PGPP1 – Phosphatidylglycerophosphate phosphatase 1, chloroplastic/mitochondrial, Arabidopsis thaliana [Q9LXR9]

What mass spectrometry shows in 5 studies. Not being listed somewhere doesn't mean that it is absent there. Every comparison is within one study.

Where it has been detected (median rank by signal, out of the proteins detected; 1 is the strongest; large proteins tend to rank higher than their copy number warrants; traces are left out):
seedling  #3600 of 6300 (2 studies, 2600 to 4500)
whole plant  #6900 of 10000 (1 study)

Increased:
whole seedlings of Arabidopsis thaliana Col-0 grown 3 days in the dark | 72 h white light vs 0 h (etiolated) | 3.1× (n=3)

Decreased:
seeds of Arabidopsis thaliana accession Cvi-0 vs seeds of Arabidopsis thaliana accession Col-0 | Cvi-0 vs Col-0, imbibed seeds, polysomal fraction | 3.7× (n=3)